Mus musculus Transmembrane protein 45B (Tmem45b) [Q8VCZ2]

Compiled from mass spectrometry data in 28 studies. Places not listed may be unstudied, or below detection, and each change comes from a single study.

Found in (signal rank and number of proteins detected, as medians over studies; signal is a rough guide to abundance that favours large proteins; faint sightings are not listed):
subcutaneous adipose tissue: no. 1500 of 8700 (1 study)
intestinal epithelial cells: no. 1900 of 7300 (1 study)
visceral adipose tissue: no. 2200 of 8700 (1 study)
colon epithelial cells: no. 2400 of 5800 (4 studies, 1600 to 3300)
colon epithelium (Mus musculus with Citrobacter rodentium): no. 2800 of 6300 (1 study)
colon: no. 3300 of 8200 (4 studies, 2700 to 3400)
small intestine: no. 3000 of 6000 (2 studies, 2900 to 3000)
brown adipose tissue: no. 3000 of 6000 (4 studies, 2200 to 4100)
distal colon: no. 3200 of 6000 (1 study)
pancreatic cancer organoids: no. 3000 of 5100 (1 study)
proximal colon: no. 3300 of 5900 (1 study)
small intestine epithelium: no. 3000 of 4900 (1 study)
dorsal root ganglion: no. 3800 of 7600 (2 studies, 1900 to 5600)
large intestine: no. 4000 of 7300 (1 study)
adipose tissue: no. 3800 of 6500 (1 study)
gonadal white adipocytes: no. 4200 of 7600 (1 study)
gonadal adipose tissue: no. 3900 of 6400 (1 study)
intestine: no. 4400 of 8000 (1 study)
ileum: no. 4100 of 6100 (1 study)
subcutaneous white adipose tissue: no. 4600 of 7100 (2 studies, 3900 to 5400)

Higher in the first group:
isolated colonic epithelial cells of mice | epithelial Dhps deletion vs floxed control, both infected with Citrobacter rodentium | 1.8x (n=3)
inguinal white adipose tissue of adult male C57BL/6J mice | high-fat diet-induced obesity vs chow-fed control | 3.3x (n=5)
mini-gut organoids grown from mouse Lgr5+ intestinal stem cells in Matrigel | differentiated enterocyte-like state (Wnt inhibition with IWP-2) vs crypt-like state (Wnt stimulation with CHIR99021) | 2.5x (n=3)
mini-gut organoids grown in Matrigel from mouse Lgr5+ intestinal stem cells | differentiated (Wnt inhibition, IWP-2) vs crypt-like (Wnt stimulation, CHIR99021) | 2.5x (n=3)
small intestinal crypts of young mice | dietary restriction vs ad libitum feeding | 2x (n=4)

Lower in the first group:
cultured dorsal root ganglion explants of adult wild-type mice | oxaliplatin (25 uM, 48 h) vs vehicle | 1.5x (n=4)
medium conditioned for 24 h by gonadal white adipose tissue adipocytes from high-fat-diet-fed mice | medium from Atg7 knockout adipocytes vs medium from wild type adipocytes, both on high-fat diet | 7.1x (n=4)

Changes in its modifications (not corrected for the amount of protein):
S273 phosphorylation (Q8VCZ2): mouse 3T3-L1 adipocytes differentiated in culture | dexamethasone vs untreated, both insulin-stimulated | 1.8x lower (n=4)
S273 phosphorylation (Q8VCZ2): mouse 3T3-L1 adipocytes differentiated in culture | dexamethasone vs untreated, both unstimulated | 1.6x lower (n=4)
S275 phosphorylation (Q8VCZ2): mouse 3T3-L1 adipocytes differentiated in culture | chronic insulin vs untreated, both insulin-stimulated | 1.9x lower (n=4)
S275 phosphorylation (Q8VCZ2): mouse 3T3-L1 adipocytes differentiated in culture | dexamethasone vs untreated, both insulin-stimulated | 3.2x lower (n=4)
S275 phosphorylation (Q8VCZ2): mouse 3T3-L1 adipocytes differentiated in culture | TNF vs untreated, both insulin-stimulated | 1.9x lower (n=4)
S275 phosphorylation (Q8VCZ2): mouse 3T3-L1 adipocytes differentiated in culture | dexamethasone vs untreated, both unstimulated | 3.6x lower (n=4)
S275 phosphorylation (Q8VCZ2): mouse 3T3-L1 adipocytes differentiated in culture | TNF vs untreated, both unstimulated | 2.4x lower (n=4)